## Oryza sativa Os04g0439900, Os04g0439900 protein

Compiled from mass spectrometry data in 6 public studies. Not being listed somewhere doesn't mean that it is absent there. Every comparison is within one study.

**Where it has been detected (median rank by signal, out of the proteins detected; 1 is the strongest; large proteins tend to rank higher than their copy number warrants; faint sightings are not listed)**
• seedling: no. 860 of 4200 (1 study)
• leaf: no. 1200 of 7800 (3 studies, 1100 to 1900)
• shoot (Oryza sativa with Rhizoctonia solani): no. 1200 of 4300 (1 study)
• shoot: no. 1500 of 4300 (1 study)
• cultured cells: no. 1100 of 1900 (1 study)
• seed: no. 2200 of 6000 (1 study)